== Rpt5 (26S proteasome regulatory complex subunit p50) in Drosophila melanogaster [Q9V3V6] ==

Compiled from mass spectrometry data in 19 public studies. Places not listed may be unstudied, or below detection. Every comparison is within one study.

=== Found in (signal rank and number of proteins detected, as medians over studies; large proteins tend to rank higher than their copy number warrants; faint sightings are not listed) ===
• testis [#150 of 5700 (1 study)]
• embryo [#140 of 1600 (1 study)]
• prepupa [#400 of 6900 (1 study)]
• S2R+ cells [#330 of 4200 (1 study)]
• S2 cells (Drosophila melanogaster with Cricket paralysis virus) [#270 of 1400 (1 study)]
• S2 cells [#280 of 1400 (1 study)]
• larva [#590 of 5100 (2 studies, 490 to 690)]
• trachea [#260 of 700 (1 study)]
• flight muscle [#480 of 2200 (1 study)]
• head [#960 of 5300 (3 studies, 660 to 1100)]
• midgut [#520 of 1400 (3 studies, 510 to 740)]
• whole body [#1100 of 4300 (2 studies)]

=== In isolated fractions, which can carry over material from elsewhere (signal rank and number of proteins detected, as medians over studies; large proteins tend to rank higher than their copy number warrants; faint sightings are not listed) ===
• L2-4 cells, cytoplasm [#270 of 3300 (1 study)]
• L2-4 cells, membranes [#370 of 3900 (1 study)]
• L2-4 cells, soluble nuclear extract [#520 of 3800 (1 study)]
• L2-4 cells, chromatin [#590 of 3400 (1 study)]
• brain, mitochondria [#480 of 2000 (1 study)]
• L2-4 cells, final pellet [#830 of 3300 (1 study)]

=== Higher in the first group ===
• P. entomophila infection (6 h) vs uninfected — dissected guts of adult male Drosophila melanogaster — 1.7-fold (n=5)
• P. entomophila infection (16 h) vs uninfected — dissected guts of adult male Drosophila melanogaster — 1.9-fold (n=5)
• P. entomophila infection (16 h) vs uninfected — dissected guts of adult female Drosophila melanogaster — 2.3-fold (n=5)
• salm knockdown vs wild type — indirect flight muscles of adult Drosophila melanogaster — 1.5-fold (n=2)

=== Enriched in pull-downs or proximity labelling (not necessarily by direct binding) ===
• Sickie co-immunoprecipitation vs mCherry control — co-immunoprecipitates from Drosophila melanogaster tissue — quantified only in Sickie pull-down (n=3)